# metap1 (Methionine aminopeptidase 1), Danio rerio

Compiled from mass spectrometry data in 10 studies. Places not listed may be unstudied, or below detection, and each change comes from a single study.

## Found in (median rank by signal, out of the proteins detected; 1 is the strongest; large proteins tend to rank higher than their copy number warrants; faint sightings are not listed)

endothelial cells | #400 of 2000 (1 study)
retina | #430 of 1300 (1 study)
embryo | #1300 of 5700 (2 studies, 980 to 1600)
liver | #1300 of 5200 (1 study)
sperm | #1500 of 4700 (1 study)
larva | #840 of 1300 (1 study)
PAC2 cells | #1900 of 6400 (1 study)
larval trunk | #1900 of 5700 (1 study)
ventricle | #2600 of 5000 (1 study)
atrium | #2900 of 5300 (1 study)